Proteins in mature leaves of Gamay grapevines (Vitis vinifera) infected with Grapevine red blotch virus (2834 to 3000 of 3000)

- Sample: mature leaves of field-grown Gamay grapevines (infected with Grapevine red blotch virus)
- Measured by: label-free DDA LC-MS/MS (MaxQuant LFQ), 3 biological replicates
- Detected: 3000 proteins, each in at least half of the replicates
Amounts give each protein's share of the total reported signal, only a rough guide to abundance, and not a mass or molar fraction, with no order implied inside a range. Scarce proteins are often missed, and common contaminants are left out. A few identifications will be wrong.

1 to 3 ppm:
Large ribosomal subunit protein bL33c (rpl33); Thioredoxin h (Trx); CTP synthase (VITISV_002058); RRM domain-containing protein (VITISV_003252); 60S ribosomal protein L17-2 (VITISV_011749); Core Histone H2A/H2B/H3 domain-containing protein (VITISV_012625); 5'-nucleotidase (VITISV_015731); Uncharacterized protein (VITISV_020260); peptidylprolyl isomerase (VITISV_020758); Transmembrane protein 214-A (VITISV_021204); NTF2 domain-containing protein (VITISV_024360); Uncharacterized protein (VITISV_030698); Uncharacterized protein (VITISV_033595); t-SNARE coiled-coil homology domain-containing protein (VITISV_034578); Methyltransferase (VITISV_040077); Uncharacterized protein (VITISV_040233); Beta-glucosidase 44 (VITISV_040977); ABC transporter domain-containing protein (VITISV_041068).
MHD domain-containing protein (VIT_00s0225g00220); Protein PEP-related development arrested 1, chloroplastic (VIT_00s0333g00020); Plus3 domain-containing protein (VIT_00s0370g00090); FAD-binding domain-containing protein (VIT_01s0010g02570); 60S ribosomal protein L17-2 (VIT_01s0010g03380); Purple acid phosphatase (VIT_01s0011g00470); Protein crowded nuclei 1 (VIT_01s0011g02810); STAS domain-containing protein (VIT_01s0011g04980); Bet v I/Major latex protein domain-containing protein (VIT_01s0011g05190); Vacuolar protein 14 C-terminal Fig4-binding domain-containing protein (VIT_01s0011g05710); THO complex subunitTHOC2 C-terminal domain-containing protein (VIT_01s0011g06090); Uncharacterized protein (VIT_01s0150g00640); SEC7 domain-containing protein (VIT_02s0012g01790); Uncharacterized protein (VIT_02s0025g01690); Cellulose synthase-like protein G3 (VIT_02s0025g01750); glutathione transferase (VIT_02s0025g03620); Corytuberine synthase (VIT_02s0025g04020); DEAD-box ATP-dependent RNA helicase 21 (VIT_03s0038g00010).
SH3 domain-containing protein (VIT_03s0038g00460); Malic enzyme (VIT_04s0008g00180); L-arabinokinase (VIT_04s0008g02830); Chorismate mutase (VIT_04s0008g06570); Chromatin-remodeling complex ATPase (VIT_05s0020g01780); Serine incorporator 3 (VIT_05s0020g02600); Ribosomal protein L19 (VIT_05s0077g01840); Vesicle-associated membrane protein 726 (VIT_05s0136g00290); S1 motif domain-containing protein (VIT_06s0004g07100); AP-2 complex subunit alpha (VIT_06s0061g01170); non-specific serine/threonine protein kinase (VIT_07s0005g02270); t-SNARE coiled-coil homology domain-containing protein (VIT_07s0005g02990); SH3 domain-containing protein (VIT_07s0031g02090); Flavin-containing monooxygenase (VIT_07s0104g01250); 60S ribosomal protein L26-1 (VIT_07s0129g00090); protein-serine/threonine phosphatase (VIT_07s0141g00040); C2H2-type domain-containing protein (VIT_08s0007g03940); YTH domain-containing family protein (VIT_08s0007g07450).
Aminotransferase-like plant mobile domain-containing protein (VIT_08s0032g00460); ABC transporter domain-containing protein (VIT_08s0032g00790); UBA domain-containing protein (VIT_08s0040g01280); Translin (VIT_08s0040g01630); LsmAD domain-containing protein (VIT_09s0002g01560); NDR1/HIN1-like protein 26 (VIT_10s0116g00300); Clu domain-containing protein (VIT_11s0037g00840); HTH cro/C1-type domain-containing protein (VIT_12s0028g02020); Ubiquitin-like domain-containing protein (VIT_12s0059g00260); PUM-HD domain-containing protein (VIT_13s0019g02000); Exocyst complex component Sec8 (VIT_13s0019g04770); Uncharacterized protein (VIT_13s0019g05380); SnoaL-like domain-containing protein (VIT_13s0073g00160); UDP-glycosyltransferase 89A2 (VIT_14s0006g02140); RCC1-like domain-containing protein (VIT_14s0006g03240); GTP-binding protein SAR1A (VIT_14s0060g01340); Protein SIEVE ELEMENT OCCLUSION B (VIT_14s0066g00120); 60S ribosomal protein L7a (VIT_14s0068g01640).
Protein TPLATE (VIT_14s0171g00280); Embryo yellow protein (VIT_16s0022g00490); CobQ/CobB/MinD/ParA nucleotide binding domain-containing protein (VIT_16s0050g01070); Molybdopterin synthase sulfur carrier subunit (VIT_18s0001g03550); SAP domain-containing protein (VIT_18s0001g04770); Uncharacterized protein (VIT_18s0001g13370); BZIP domain-containing protein (VIT_18s0076g00330); Protein transport protein Sec61 subunit alpha (VIT_19s0014g01020); Zinc transporter 2 (VIT_19s0015g00230); glutathione transferase (VIT_19s0093g00150).

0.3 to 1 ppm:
Ethanolamine-phosphate cytidylyltransferase (26N20_100); Coronatine insensitive 1 (COI1); MLO-like protein (MLO1); non-specific serine/threonine protein kinase (VITISV_007757); Uncharacterized protein (VITISV_010879); Uncharacterized protein (VITISV_021416); AAA+ ATPase domain-containing protein (VITISV_026769); Uncharacterized protein (VITISV_033029); TCP domain-containing protein (VITISV_033383); Uncharacterized protein (VITISV_034916); FAD/NAD(P)-binding domain-containing protein (VITISV_040675); alpha-glucosidase (VITISV_043773); ER membrane protein complex subunit 3 (VIT_00s0187g00170); Dentin sialophosphoprotein-like (VIT_00s0386g00030); GEM-like protein 5 (VIT_01s0010g01840); HD/PDEase domain-containing protein (VIT_01s0011g02070); Auxin efflux carrier component (VIT_01s0011g04860); Histone deacetylase interacting domain-containing protein (VIT_01s0026g01010); MHD domain-containing protein (VIT_02s0012g00910); Protein kinase domain-containing protein (VIT_02s0025g02480); non-specific serine/threonine protein kinase (VIT_02s0025g03550); Phosphatidylinositol-specific phospholipase C X domain-containing protein (VIT_03s0038g02090); Uncharacterized protein (VIT_03s0091g00710); Uncharacterized protein (VIT_04s0008g02740); Ribosomal RNA-processing protein 42 (VIT_04s0008g06260).
pectinesterase (VIT_04s0044g01000); Prefoldin subunit 3 (VIT_05s0077g00740); Alpha-L-arabinofuranosidase B arabinose-binding domain-containing protein (VIT_06s0004g01770); Histone H2B (VIT_06s0004g04240); RNA helicase (VIT_07s0005g01770); SAP domain-containing protein (VIT_07s0031g01210); serine C-palmitoyltransferase (VIT_07s0130g00350); CG-1 domain-containing protein (VIT_07s0141g00250); starch synthase (VIT_07s0205g00110); PI31 proteasome regulator N-terminal domain-containing protein (VIT_08s0007g01340); Peptidylprolyl isomerase (VIT_08s0007g01460); Uncharacterized protein (VIT_08s0007g03110); Calcineurin-like phosphoesterase domain-containing protein (VIT_08s0007g03720); TOG domain-containing protein (VIT_08s0040g00270); Myosin-17 (VIT_09s0002g01910); Ras-related protein RIC2 (VIT_10s0003g01610); Nuclear pore complex protein NUP1 (VIT_11s0016g05470); TBC1 domain family member 15 (VIT_11s0016g05700); BZIP domain-containing protein (VIT_12s0035g00620); Uncharacterized protein (VIT_12s0055g00900); HVA22-like protein (VIT_12s0142g00440); RNA-binding S4 domain-containing protein (VIT_13s0019g04740); Uncharacterized protein ycf45 (VIT_13s0019g05090); AB hydrolase-1 domain-containing protein (VIT_14s0128g00760); Serine/threonine protein phosphatase 2A regulatory subunit (VIT_14s0171g00530).
Uncharacterized protein (VIT_15s0024g00860); Cleavage and polyadenylation specificity factor 160 kDa subunit (VIT_16s0022g01860); protein-serine/threonine phosphatase (VIT_16s0050g02570); DNA mismatch repair proteins mutS family domain-containing protein (VIT_16s0098g00680); AAA+ ATPase domain-containing protein (VIT_17s0000g01550); UDP-glycosyltransferase 89B1 (VIT_17s0000g04750); Uncharacterized protein (VIT_17s0000g05720); Uncharacterized protein (VIT_17s0000g05730); Uncharacterized protein (VIT_17s0000g06240); J domain-containing protein (VIT_17s0000g06420); non-specific serine/threonine protein kinase (VIT_18s0001g00180); Pseudouridine synthase I TruA alpha/beta domain-containing protein (VIT_18s0001g00580); non-specific serine/threonine protein kinase (VIT_18s0001g10310); Cytochrome P450 82A3 (VIT_18s0001g11580); Uncharacterized protein (VIT_18s0041g02220); Eukaryotic translation initiation factor 5B (VIT_18s0076g00310); Mannosyltransferase (VIT_19s0014g01410); non-specific serine/threonine protein kinase (VIT_19s0014g02310); RING-type domain-containing protein (VIT_19s0085g01000); Ubiquitin thioesterase OTU (VIT_19s0090g00380); EH domain-containing protein 1 (VIT_19s0090g01130); 60S ribosomal protein L18a (VIT_19s0135g00100).

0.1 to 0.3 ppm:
Uncharacterized protein (VITISV_006634); Proton pump-interactor 1 (VITISV_007014); YTH domain-containing family protein (VITISV_032053); GYF domain-containing protein (VITISV_040457); t-SNARE coiled-coil homology domain-containing protein (VIT_02s0012g01850); Homeobox protein HD1 (VIT_02s0025g04630); non-specific serine/threonine protein kinase (VIT_07s0031g03210); H15 domain-containing protein (VIT_07s0141g00730); Uncharacterized protein (VIT_08s0007g08990); Xaa-Pro dipeptidase (VIT_11s0016g02540); Protein WEAK CHLOROPLAST MOVEMENT UNDER BLUE LIGHT 1 (VIT_18s0001g10560); Thioredoxin domain-containing protein (VIT_19s0177g00210).

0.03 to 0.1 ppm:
Uncharacterized protein (VITISV_026523).